Title: Proteome of CD34+ leukemic cells from AML1-ETO-negative human acute myeloid leukemia (1 to 437 of 3503)

CD34-positive cells were sorted from bone marrow aspirates of patients with acute myeloid leukemia lacking the t(8;21) translocation, so they do not express the AML1-ETO fusion protein. CD34 marks immature hematopoietic cells, so this fraction is enriched for leukemic blasts and progenitors. The group combines leukemias of other genetic subtypes.

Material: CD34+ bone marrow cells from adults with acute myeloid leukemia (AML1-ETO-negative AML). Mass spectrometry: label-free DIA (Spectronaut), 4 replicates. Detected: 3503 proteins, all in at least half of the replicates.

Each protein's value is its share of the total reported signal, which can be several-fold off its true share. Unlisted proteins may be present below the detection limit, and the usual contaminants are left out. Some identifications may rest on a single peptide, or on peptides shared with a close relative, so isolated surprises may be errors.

Actin, cytoplasmic 1 (ACTB): 5.5%; Histone H2A type 1-B/E (H2AC4/H2AC25/H2AC6): 4.1%; Histone H1.2 (H1-2): 1.7%; Histone H2B type 1-J (H2BC11/H2BC21): 1.6%; Alpha-enolase (ENO1): 1.6%; Histone H2B type 1-K (H2BC12/H2BC4): 1.5%; Histone H3.1 (H3C1): 1.4%; Vimentin (VIM): 1.3%; Tubulin alpha-1A chain (TUBA1A): 1.1%; Histone H4 (H4C1): 1.1%; Cofilin-1 (CFL1): 0.66%; Profilin-1 (PFN1): 0.66%; Peptidyl-prolyl cis-trans isomerase A (PPIA): 0.65%; Heterogeneous nuclear ribonucleoproteins A2/B1 (HNRNPA2B1): 0.59%; Ubiquitin-ribosomal protein eS31 fusion protein (RPS27A): 0.57%; Elongation factor 1-alpha 1 (EEF1A1): 0.53%; Annexin A1 (ANXA1): 0.53%.
Heat shock protein HSP 90-beta (HSP90AB1): 0.48%; Heterogeneous nuclear ribonucleoproteins C1/C2 (HNRNPC): 0.41%; Triosephosphate isomerase (TPI1): 0.38%; Histone H1.5 (H1-5): 0.37%; Calreticulin (CALR): 0.37%; ATP synthase F(1) complex subunit beta, mitochondrial (ATP5F1B): 0.35%; ATP synthase F(1) complex subunit alpha, mitochondrial (ATP5F1A): 0.34%; Phosphoglycerate kinase 1 (PGK1): 0.34%; Endoplasmin (HSP90B1): 0.33%; Putative histone H2B type 2-C (H2BC20P/H2BC19P): 0.33%; Nucleolin (NCL): 0.31%; Heterogeneous nuclear ribonucleoprotein U (HNRNPU): 0.31%; Adenylate kinase 2, mitochondrial (AK2): 0.3%; Hepatoma-derived growth factor (HDGF): 0.28%; Catalase (CAT): 0.28%; Heterogeneous nuclear ribonucleoprotein K (HNRNPK): 0.28%; Heterogeneous nuclear ribonucleoprotein A1 (HNRNPA1): 0.28%.
Cofilin-2 (CFL2): 0.27%; High mobility group protein B1 (HMGB1): 0.26%; 10 kDa heat shock protein, mitochondrial (HSPE1): 0.26%; Splicing factor, proline- and glutamine-rich (SFPQ): 0.26%; Core histone macro-H2A.1 (MACROH2A1): 0.25%; Rho GDP-dissociation inhibitor 2 (ARHGDIB): 0.25%; Pyruvate kinase PKM (PKM): 0.24%; Calmodulin (CALM1): 0.24%; Transgelin-2 (TAGLN2): 0.24%; Glutathione S-transferase P (GSTP1): 0.24%; Transaldolase (TALDO1): 0.24%; Endoplasmic reticulum chaperone BiP (HSPA5): 0.23%; Filamin-A (FLNA): 0.22%; Plastin-2 (LCP1): 0.22%; ATP-dependent RNA helicase DDX39A (DDX39A): 0.22%; Activated RNA polymerase II transcriptional coactivator p15 (SUB1): 0.21%; Leukocyte elastase inhibitor (SERPINB1): 0.21%.
Moesin (MSN): 0.21%; Heat shock protein HSP 90-alpha (HSP90AA1): 0.21%; Histone H2A type 2-B (H2AC21): 0.21%; Malate dehydrogenase, mitochondrial (MDH2): 0.2%; Protein disulfide-isomerase A3 (PDIA3): 0.2%; RNA-binding protein FUS (FUS): 0.2%; Chloride intracellular channel protein 1 (CLIC1): 0.2%; Fructose-bisphosphate aldolase A (ALDOA): 0.19%; GTP-binding nuclear protein Ran (RAN): 0.19%; Tropomyosin alpha-4 chain (TPM4): 0.19%; Acidic leucine-rich nuclear phosphoprotein 32 family member A (ANP32A): 0.19%; Nucleophosmin (NPM1): 0.19%; Heterogeneous nuclear ribonucleoprotein H (HNRNPH1): 0.19%; Polypyrimidine tract-binding protein 1 (PTBP1): 0.18%; Zinc finger protein 444 (ZNF444): 0.17%; L-lactate dehydrogenase A chain (LDHA): 0.17%; Protein disulfide-isomerase A6 (PDIA6): 0.16%.
Elongation factor Tu, mitochondrial (TUFM): 0.16%; Heat shock 70 kDa protein 1A (HSPA1A/HSPA1B): 0.16%; Peptidyl-prolyl cis-trans isomerase B (PPIB): 0.16%; X-ray repair cross-complementing protein 5 (XRCC5): 0.15%; Trifunctional enzyme subunit beta, mitochondrial (HADHB): 0.15%; Peroxiredoxin-5, mitochondrial (PRDX5): 0.15%; Parkinson disease protein 7 (PARK7): 0.15%; Large ribosomal subunit protein uL15 (RPL27A): 0.15%; Gelsolin (GSN): 0.15%; Myosin-9 (MYH9): 0.15%; 6-phosphogluconate dehydrogenase, decarboxylating (PGD): 0.15%; Galectin-1 (LGALS1): 0.15%; Ras-related protein Rab-7a (RAB7A): 0.15%; Electron transfer flavoprotein subunit beta (ETFB): 0.14%; Tubulin beta-4B chain (TUBB4B): 0.14%; Calnexin (CANX): 0.14%; ATM interactor (ATMIN): 0.14%.
L-lactate dehydrogenase B chain (LDHB): 0.14%; DNA repair nuclease/redox regulator APEX1 (APEX1): 0.14%; Interleukin enhancer-binding factor 3 (ILF3): 0.14%; F-box DNA helicase 1 (FBH1): 0.13%; Radixin (RDX): 0.13%; Small ribosomal subunit protein eS1 (RPS3A): 0.13%; Far upstream element-binding protein 2 (KHSRP): 0.13%; Coronin-1A (CORO1A): 0.13%; RNA-binding motif protein, X chromosome (RBMX): 0.13%; Small ubiquitin-related modifier 3 (SUMO3): 0.13%; Protein SET (SET): 0.13%; LIM and SH3 domain protein 1 (LASP1): 0.13%; Transketolase (TKT): 0.13%; Phosphatidylethanolamine-binding protein 1 (PEBP1): 0.13%; Small ribosomal subunit protein eS19 (RPS19): 0.13%; Peroxiredoxin-1 (PRDX1): 0.13%; Protein disulfide-isomerase A4 (PDIA4): 0.13%.
Polyadenylate-binding protein 1 (PABPC1): 0.12%; Ras-related protein Rap-1A (RAP1A): 0.12%; Phosphoglycerate mutase 1 (PGAM1): 0.12%; Neuroblast differentiation-associated protein AHNAK (AHNAK): 0.12%; Myosin regulatory light chain 12B (MYL12B/MYL12A): 0.12%; Tubulin beta chain (TUBB): 0.12%; Small ribosomal subunit protein uS2 (RPSA): 0.12%; Stress-70 protein, mitochondrial (HSPA9): 0.12%; Transcription intermediary factor 1-beta (TRIM28): 0.12%; Elongation factor 2 (EEF2): 0.12%; NAC-alpha domain-containing protein 1 (NACAD): 0.11%; Cytoplasmic dynein 1 heavy chain 1 (DYNC1H1): 0.11%; Large ribosomal subunit protein eL31 (RPL31): 0.11%; Actin-related protein 2 (ACTR2): 0.11%; NHP2-like protein 1 (SNU13): 0.11%; 14-3-3 protein epsilon (YWHAE): 0.11%; Glutamate dehydrogenase 1, mitochondrial (GLUD1): 0.11%.
Histone H2A.Z (H2AZ1/H2AZ2): 0.11%; Far upstream element-binding protein 1 (FUBP1): 0.11%; Paired box protein Pax-3 (PAX3): 0.11%; E3 ubiquitin-protein ligase TRIM4 (TRIM4): 0.11%; Large ribosomal subunit protein P1 (RPLP1): 0.11%; Serine/arginine-rich splicing factor 1 (SRSF1): 0.11%; Heat shock cognate 71 kDa protein (HSPA8): 0.11%; Proteasome activator complex subunit 1 (PSME1): 0.11%; Neutral alpha-glucosidase AB (GANAB): 0.11%; Large ribosomal subunit protein eL27 (RPL27): 0.11%; Large ribosomal subunit protein uL11 (RPL12): 0.11%; Tropomyosin alpha-3 chain (TPM3): 0.11%; Ubiquitin-like modifier-activating enzyme 1 (UBA1): 0.11%; 14-3-3 protein zeta/delta (YWHAZ): 0.1%; F-actin-capping protein subunit alpha-1 (CAPZA1): 0.1%; Non-histone chromosomal protein HMG-14 (HMGN1): 0.1%; Nucleoside diphosphate kinase B (NME2): 0.1%.
Thioredoxin-dependent peroxide reductase, mitochondrial (PRDX3): 0.1%; Elongation factor 1-gamma (EEF1G): 0.1%; Peroxiredoxin-6 (PRDX6): 0.1%; Lamina-associated polypeptide 2, isoform alpha (TMPO): 0.1%; Heterogeneous nuclear ribonucleoprotein R (HNRNPR): 0.1%; Probable ATP-dependent RNA helicase DDX17 (DDX17): 0.1%; Adenosylhomocysteinase (AHCY): 0.1%; WD repeat-containing protein 1 (WDR1): 0.1%; ADP/ATP translocase 3 (SLC25A6): 0.1%; Transitional endoplasmic reticulum ATPase (VCP): 0.099%; 14-3-3 protein beta/alpha (YWHAB): 0.098%; T-complex protein 1 subunit zeta-2 (CCT6B): 0.098%; X-ray repair cross-complementing protein 6 (XRCC6): 0.097%; Elongation factor 1-delta (EEF1D): 0.096%; HLA class I histocompatibility antigen, alpha chain G (HLA-G): 0.095%; Stress-induced-phosphoprotein 1 (STIP1): 0.095%; Rab GDP dissociation inhibitor beta (GDI2): 0.094%.
T-complex protein 1 subunit theta (CCT8): 0.094%; Small ribosomal subunit protein uS9 (RPS16): 0.094%; Talin-1 (TLN1): 0.094%; Glutathione S-transferase omega-1 (GSTO1): 0.093%; Signal recognition particle 14 kDa protein (SRP14): 0.092%; Heterogeneous nuclear ribonucleoprotein D-like (HNRNPDL): 0.092%; Cytochrome c oxidase subunit 7A2, mitochondrial (COX7A2): 0.091%; Lamin-B1 (LMNB1): 0.091%; Prothymosin alpha (PTMA): 0.091%; Protein DEK (DEK): 0.09%; NAD(P) transhydrogenase, mitochondrial (NNT): 0.09%; Cytochrome c oxidase subunit 5B, mitochondrial (COX5B): 0.089%; Heterogeneous nuclear ribonucleoprotein M (HNRNPM): 0.088%; Single-stranded DNA-binding protein, mitochondrial (SSBP1): 0.087%; Large ribosomal subunit protein uL5 (RPL11): 0.087%; Large ribosomal subunit protein uL2 (RPL8): 0.087%; Lamin-B2 (LMNB2): 0.087%.
Adapter SH3BGRL (SH3BGRL): 0.087%; Matrin-3 (MATR3): 0.086%; Eukaryotic translation initiation factor 5A-1 (EIF5A): 0.086%; Heterogeneous nuclear ribonucleoprotein U-like protein 2 (HNRNPUL2): 0.085%; Protein disulfide-isomerase (P4HB): 0.085%; Vesicle-associated membrane protein-associated protein A (VAPA): 0.085%; Prohibitin 1 (PHB1): 0.084%; Dolichyl-diphosphooligosaccharide--protein glycosyltransferase subunit 1 (RPN1): 0.084%; Small ribosomal subunit protein eS25 (RPS25): 0.084%; Isocitrate dehydrogenase [NADP], mitochondrial (IDH2): 0.084%; Cytosolic non-specific dipeptidase (CNDP2): 0.083%; Eukaryotic initiation factor 4A-I (EIF4A1): 0.083%; RNA-binding protein EWS (EWSR1): 0.083%; Large ribosomal subunit protein uL4 (RPL4): 0.082%; Tyrosine-protein phosphatase non-receptor type 6 (PTPN6): 0.082%; High mobility group protein HMG-I/HMG-Y (HMGA1): 0.082%; Endoplasmic reticulum resident protein 29 (ERP29): 0.081%.
WD repeat-containing protein 87 (WDR87): 0.081%; Poly [ADP-ribose] polymerase 1 (PARP1): 0.081%; Histone H1.0 (H1-0): 0.08%; Thioredoxin (TXN): 0.08%; E3 ubiquitin-protein ligase UBR4 (UBR4): 0.08%; Small ribosomal subunit protein eS4, X isoform (RPS4X): 0.08%; Histone H1.10 (H1-10): 0.08%; ATP-dependent RNA helicase DHX15 (DHX15): 0.079%; Proteasome activator complex subunit 2 (PSME2): 0.079%; Prohibitin-2 (PHB2): 0.079%; Clathrin heavy chain 1 (CLTC): 0.078%; Medium-chain specific acyl-CoA dehydrogenase, mitochondrial (ACADM): 0.078%; Glyceraldehyde-3-phosphate dehydrogenase (GAPDH): 0.077%; Trifunctional enzyme subunit alpha, mitochondrial (HADHA): 0.077%; Stathmin (STMN1): 0.077%; ADP-ribosylation factor 3 (ARF3/ARF1): 0.076%; Histone-binding protein RBBP4 (RBBP4): 0.076%.
Thyroid hormone receptor-associated protein 3 (THRAP3): 0.076%; Large ribosomal subunit protein uL13 (RPL13A): 0.076%; Y-box-binding protein 1 (YBX1): 0.075%; Small ribosomal subunit protein eS8 (RPS8): 0.075%; Small ribosomal subunit protein eS27 (RPS27): 0.075%; Lupus La protein (SSB): 0.075%; Splicing factor U2AF 65 kDa subunit (U2AF2): 0.075%; Protein S100-A4 (S100A4): 0.075%; Microsomal glutathione S-transferase 2 (MGST2): 0.074%; Large ribosomal subunit protein uL1 (RPL10A): 0.074%; Acidic leucine-rich nuclear phosphoprotein 32 family member B (ANP32B): 0.074%; Glucosidase 2 subunit beta (PRKCSH): 0.074%; Stomatin-like protein 2, mitochondrial (STOML2): 0.073%; Cathepsin D (CTSD): 0.073%; Proteasome subunit alpha type-1 (PSMA1): 0.073%; Large ribosomal subunit protein eL22 (RPL22): 0.073%; ATP-dependent RNA helicase A (DHX9): 0.072%.
Adenosine 5'-monophosphoramidase HINT1 (HINT1): 0.072%; Protein S100-A11 (S100A11): 0.071%; Tetraspanin-14 (TSPAN14): 0.071%; Electron transfer flavoprotein subunit alpha, mitochondrial (ETFA): 0.071%; Large ribosomal subunit protein uL30 (RPL7): 0.071%; Succinate dehydrogenase [ubiquinone] iron-sulfur subunit, mitochondrial (SDHB): 0.07%; SAP domain-containing ribonucleoprotein (SARNP): 0.07%; F-actin-capping protein subunit beta (CAPZB): 0.07%; Plastin-1 (PLS1): 0.07%; Poly(rC)-binding protein 2 (PCBP2): 0.07%; Inositol 1,4,5-triphosphate receptor associated 1 (IRAG1): 0.069%; Mitogen-activated protein kinase kinase kinase 15 (MAP3K15/MAP3K5): 0.069%; Alpha-actinin-4 (ACTN4): 0.069%; HLA class I histocompatibility antigen, A alpha chain (HLA-A): 0.069%; High mobility group protein B2 (HMGB2): 0.069%; Actin-related protein 2/3 complex subunit 3 (ARPC3): 0.068%; Large ribosomal subunit protein uL23 (RPL23A): 0.068%.
Large ribosomal subunit protein uL22 (RPL17): 0.068%; Ubiquitin-conjugating enzyme E2 N (UBE2N): 0.068%; Myosin light polypeptide 6 (MYL6): 0.068%; Adipocyte plasma membrane-associated protein (APMAP): 0.068%; Saccharopine dehydrogenase-like oxidoreductase (SCCPDH): 0.068%; Nucleolar protein 58 (NOP58): 0.068%; Cytochrome c (CYCS): 0.068%; ATP synthase peripheral stalk subunit OSCP, mitochondrial (ATP5PO): 0.067%; Small nuclear ribonucleoprotein Sm D3 (SNRPD3): 0.067%; RNA-binding protein Raly (RALY): 0.067%; Pyruvate dehydrogenase E1 component subunit alpha, somatic form, mitochondrial (PDHA1): 0.066%; ATP synthase F(1) complex subunit gamma, mitochondrial (ATP5F1C): 0.065%; Serine/arginine-rich splicing factor 7 (SRSF7): 0.065%; Large ribosomal subunit protein eL18 (RPL18): 0.065%; Zinc finger protein 483 (ZNF483): 0.065%; Cytochrome c oxidase subunit 4 isoform 1, mitochondrial (COX4I1): 0.065%; Myosin-13 (MYH13): 0.065%.
Pyruvate dehydrogenase E1 component subunit beta, mitochondrial (PDHB): 0.064%; Sulfide:quinone oxidoreductase, mitochondrial (SQOR): 0.064%; Solute carrier family 25 member 3 (SLC25A3): 0.064%; Actin-related protein 2/3 complex subunit 4 (ARPC4): 0.064%; Complement component 1 Q subcomponent-binding protein, mitochondrial (C1QBP): 0.063%; ATP synthase F(0) complex subunit g, mitochondrial (ATP5MG): 0.063%; ATP synthase peripheral stalk subunit d, mitochondrial (ATP5PD): 0.063%; Serine/arginine-rich splicing factor 3 (SRSF3): 0.063%; Fatty acid-binding protein 5 (FABP5): 0.062%; Zyxin (ZYX): 0.062%; Acetyl-CoA acetyltransferase, mitochondrial (ACAT1): 0.062%; Non-histone chromosomal protein HMG-17 (HMGN2): 0.062%; Protein RCC2 (RCC2): 0.061%; Serine/arginine-rich splicing factor 2 (SRSF2): 0.061%; Protein LYRIC (MTDH): 0.061%; Syntaxin-7 (STX7): 0.061%; Inorganic pyrophosphatase (PPA1): 0.06%.
Alpha-actinin-1 (ACTN1): 0.06%; Coiled-coil domain-containing protein 38 (CCDC38): 0.06%; Nucleosome assembly protein 1-like 4 (NAP1L4): 0.06%; Myeloid cell nuclear differentiation antigen (MNDA): 0.059%; Hsc70-interacting protein (ST13): 0.059%; Large ribosomal subunit protein eL8 (RPL7A): 0.058%; Prostaglandin E synthase 3 (PTGES3): 0.058%; Heterochromatin protein 1-binding protein 3 (HP1BP3): 0.058%; Rho GDP-dissociation inhibitor 1 (ARHGDIA): 0.058%; Cytochrome c oxidase subunit 6C (COX6C): 0.058%; ADP-sugar pyrophosphatase (NUDT5): 0.058%; Heterogeneous nuclear ribonucleoprotein F (HNRNPF): 0.058%; Heterogeneous nuclear ribonucleoprotein L (HNRNPL): 0.058%; Proliferating cell nuclear antigen (PCNA): 0.057%; Perilipin-3 (PLIN3): 0.057%; TAR DNA-binding protein 43 (TARDBP): 0.057%; Serine/arginine-rich splicing factor 9 (SRSF9): 0.057%.
Splicing factor 3B subunit 2 (SF3B2): 0.057%; Elongation factor 1-beta (EEF1B2): 0.057%; Small ribosomal subunit protein eS7 (RPS7): 0.056%; Large ribosomal subunit protein uL10 (RPLP0): 0.056%; Proteasome subunit alpha type-2 (PSMA2): 0.056%; Hsp90 co-chaperone Cdc37 (CDC37): 0.055%; C-1-tetrahydrofolate synthase, cytoplasmic (MTHFD1): 0.055%; Synaptic vesicle membrane protein VAT-1 homolog (VAT1): 0.055%; 60 kDa heat shock protein, mitochondrial (HSPD1): 0.055%; Nuclear autoantigenic sperm protein (NASP): 0.055%; Tubulin beta-3 chain (TUBB3): 0.054%; Heterogeneous nuclear ribonucleoprotein D0 (HNRNPD): 0.054%; Microtubule-associated protein 4 (MAP4): 0.054%; General transcription factor II-I (GTF2I): 0.054%; BPTF-associated chromatin complex component 1 (BACC1): 0.053%; Large ribosomal subunit protein uL18 (RPL5): 0.053%; Nucleosome assembly protein 1-like 1 (NAP1L1): 0.053%.
Interleukin enhancer-binding factor 2 (ILF2): 0.053%; DNA topoisomerase 1 (TOP1): 0.052%; ELAV-like protein 1 (ELAVL1): 0.052%; Adenine phosphoribosyltransferase (APRT): 0.052%; Coatomer subunit alpha (COPA): 0.052%; Non-selective voltage-gated ion channel VDAC2 (VDAC2): 0.052%; Ubiquitin-conjugating enzyme E2 variant 2 (UBE2V2): 0.052%; Heterogeneous nuclear ribonucleoprotein Q (SYNCRIP): 0.052%; Cell cycle and apoptosis regulator protein 2 (CCAR2): 0.052%; Small ribosomal subunit protein uS12 (RPS23): 0.051%; T-complex protein 1 subunit gamma (CCT3): 0.051%; Persulfide dioxygenase ETHE1, mitochondrial (ETHE1): 0.051%; Serine/arginine repetitive matrix protein 2 (SRRM2): 0.051%; Small ribosomal subunit protein eS12 (RPS12): 0.051%; Small ribosomal subunit protein uS3 (RPS3): 0.051%; Dystrophin (DMD): 0.051%; 116 kDa U5 small nuclear ribonucleoprotein component (EFTUD2): 0.051%.
Cytochrome b-c1 complex subunit 7 (UQCRB): 0.05%; Non-selective voltage-gated ion channel VDAC3 (VDAC3): 0.05%; RNA-binding protein 14 (RBM14): 0.05%; Glucose-6-phosphate isomerase (GPI): 0.05%; Apoptosis-inducing factor 1, mitochondrial (AIFM1): 0.05%; Phosphopentomutase (PGM2): 0.05%; Large ribosomal subunit protein uL3 (RPL3): 0.05%; Proteasome subunit alpha type-6 (PSMA6): 0.049%; Leucine-rich PPR motif-containing protein, mitochondrial (LRPPRC): 0.049%; RNA-splicing ligase RtcB homolog (RTCB): 0.049%; Enoyl-CoA hydratase, mitochondrial (ECHS1): 0.049%; Large ribosomal subunit protein eL19 (RPL19): 0.049%; Small ribosomal subunit protein RACK1 (RACK1): 0.049%; Aconitate hydratase, mitochondrial (ACO2): 0.049%; Thioredoxin domain-containing protein 12 (TXNDC12): 0.048%; SUMO-conjugating enzyme UBC9 (UBE2I): 0.048%; B-cell receptor-associated protein 31 (BCAP31): 0.048%.
Surfeit locus protein 4 (SURF4): 0.048%; Eukaryotic translation initiation factor 1b (EIF1B/EIF1): 0.048%; Small ribosomal subunit protein uS17 (RPS11): 0.048%; Ragulator complex protein LAMTOR1 (LAMTOR1): 0.048%; Staphylococcal nuclease domain-containing protein 1 (SND1): 0.048%; Dolichyl-diphosphooligosaccharide--protein glycosyltransferase subunit 2 (RPN2): 0.047%; Probable ATP-dependent RNA helicase DDX6 (DDX6): 0.047%; Large ribosomal subunit protein eL38 (RPL38): 0.047%; Isocitrate dehydrogenase [NADP] cytoplasmic (IDH1): 0.047%; Small ribosomal subunit protein uS15 (RPS13): 0.047%; Annexin A2 (ANXA2): 0.047%; 14-3-3 protein theta (YWHAQ): 0.047%; Synaptopodin-2 (SYNPO2): 0.047%; Protein S100-A10 (S100A10): 0.046%; Na(+)/H(+) exchange regulatory cofactor NHE-RF1 (NHERF1): 0.046%; Dynein light chain 2, cytoplasmic (DYNLL2): 0.046%; T-complex protein 1 subunit eta (CCT7): 0.046%.
Purine nucleoside phosphorylase (PNP): 0.046%; Lactoylglutathione lyase (GLO1): 0.046%; Adenylosuccinate synthetase isozyme 2 (ADSS2): 0.046%; Glia maturation factor gamma (GMFG): 0.046%; Protein O-mannosyl-transferase TMTC3 (TMTC3): 0.046%; Ubiquitin carboxyl-terminal hydrolase 5 (USP5): 0.046%; Leukotriene A-4 hydrolase (LTA4H): 0.045%; Heterogeneous nuclear ribonucleoprotein A0 (HNRNPA0): 0.045%; Cyclin-dependent kinase 6 (CDK6): 0.045%; Non-selective voltage-gated ion channel VDAC1 (VDAC1): 0.045%; Large ribosomal subunit protein eL33 (RPL35A): 0.045%; Glutathione S-transferase kappa 1 (GSTK1): 0.045%; Annexin A11 (ANXA11): 0.045%; H/ACA ribonucleoprotein complex subunit DKC1 (DKC1): 0.044%; THO complex subunit 4 (ALYREF): 0.044%; Large ribosomal subunit protein eL13 (RPL13): 0.044%; G patch domain-containing protein 4 (GPATCH4): 0.044%.
Mitochondrial import inner membrane translocase subunit Tim13 (TIMM13): 0.044%; Dihydrolipoyllysine-residue succinyltransferase component of 2-oxoglutarate dehydrogenase complex, mitochondrial (DLST): 0.044%; Eukaryotic translation initiation factor 4H (EIF4H): 0.044%; Splicing factor 1 (SF1): 0.043%; Small ribosomal subunit protein uS15m (MRPS15): 0.043%; Prelamin-A/C (LMNA): 0.043%; Host cell factor 1 (HCFC1): 0.043%; Magnesium transporter NIPA3 (NIPAL1/NIPA2): 0.043%; Large ribosomal subunit protein eL6 (RPL6): 0.043%; Ras-related protein Rap-1b (RAP1B): 0.043%; Transcription elongation factor A protein 1 (TCEA1): 0.043%; Bifunctional glutamate/proline--tRNA ligase (EPRS1): 0.043%; Putative heat shock protein HSP 90-beta 4 (HSP90AB4P): 0.042%; Myotrophin (MTPN): 0.042%; Ras-related protein Rab-11B (RAB11B): 0.042%; MICOS complex subunit MIC60 (IMMT): 0.042%; Small ribosomal subunit protein eS26 (RPS26): 0.042%.
Engulfment and cell motility protein 1 (ELMO1): 0.042%; Nicotinate phosphoribosyltransferase (NAPRT): 0.041%; Importin subunit beta-1 (KPNB1): 0.041%; Small ribosomal subunit protein uS8 (RPS15A): 0.041%; Actin-related protein 2/3 complex subunit 1B (ARPC1B): 0.041%; Dihydrolipoyllysine-residue acetyltransferase component of pyruvate dehydrogenase complex, mitochondrial (DLAT): 0.041%; Protein transport protein Sec61 subunit gamma (SEC61G): 0.041%; Replication protein A 70 kDa DNA-binding subunit (RPA1): 0.041%; ATP-dependent RNA helicase DDX1 (DDX1): 0.041%; 14-3-3 protein eta (YWHAH): 0.041%; Apoptosis inhibitor 5 (API5): 0.041%; Hematopoietic lineage cell-specific protein (HCLS1): 0.041%; Glutathione peroxidase 1 (GPX1): 0.041%; Adenosine deaminase (ADA): 0.041%; Programmed cell death protein 6 (PDCD6): 0.041%; V-type proton ATPase subunit B, brain isoform (ATP6V1B2): 0.041%; Splicing factor 3B subunit 3 (SF3B3): 0.041%.
Bcl-2-associated transcription factor 1 (BCLAF1): 0.041%; Serine/threonine-protein phosphatase 2A 65 kDa regulatory subunit A alpha isoform (PPP2R1A): 0.041%; Proteasome subunit alpha type-4 (PSMA4): 0.041%; Inosine-5'-monophosphate dehydrogenase 2 (IMPDH2): 0.04%; Stromal membrane-associated protein 2 (SMAP2): 0.04%; Small ribosomal subunit protein eS10 (RPS10): 0.04%; Erlin-1 (ERLIN1): 0.04%; Actin-related protein 2/3 complex subunit 2 (ARPC2): 0.04%; Extended synaptotagmin-2 (ESYT2): 0.04%; SH3 domain-binding glutamic acid-rich-like protein 3 (SH3BGRL3): 0.04%; Guanine nucleotide-binding protein G(i) subunit alpha-2 (GNAI2): 0.04%; Serrate RNA effector molecule homolog (SRRT): 0.039%; Mothers against decapentaplegic homolog 1 (SMAD1): 0.039%; Poly(rC)-binding protein 1 (PCBP1): 0.039%; Acid ceramidase (ASAH1): 0.039%; Carnitine O-palmitoyltransferase 1, liver isoform (CPT1A): 0.039%; Exportin-2 (CSE1L): 0.039%.
Splicing factor 3A subunit 1 (SF3A1): 0.039%; Proteasome subunit beta type-1 (PSMB1): 0.039%; D-dopachrome decarboxylase (DDT): 0.039%; Ras GTPase-activating-like protein IQGAP1 (IQGAP1): 0.039%; FACT complex subunit SPT16 (SUPT16H): 0.039%; Large ribosomal subunit protein uL14 (RPL23): 0.039%; Cytosol aminopeptidase (LAP3): 0.039%; Citrate synthase, mitochondrial (CS): 0.039%; Vesicle-associated membrane protein 8 (VAMP8): 0.039%; Glycogen phosphorylase, liver form (PYGL): 0.038%; PRA1 family protein 3 (ARL6IP5): 0.038%; rRNA 2'-O-methyltransferase fibrillarin (FBL): 0.038%.

Histones, actin, vimentin, glycolytic enzymes and RNA-binding proteins dominate the top, typical of immature proliferating blood cells. The four replicates are technical repeats, apparently of pooled patient material, so they do not capture variation between patients.